Saccharomyces cerevisiae SAE3, Pachytene arrest protein SAE3

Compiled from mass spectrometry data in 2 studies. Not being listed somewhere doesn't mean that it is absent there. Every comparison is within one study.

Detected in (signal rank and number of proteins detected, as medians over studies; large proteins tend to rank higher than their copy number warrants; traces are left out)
  meiotic cells — #1600 of 2600 (1 study)

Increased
  diploid SK1 budding yeast cells; 5 h vs 0 h in sporulation medium: 1.8× (n=3)
  diploid SK1 budding yeast cells; ndt80 deletion vs wild type, both at 10 h in sporulation medium: 1.7× (n=3)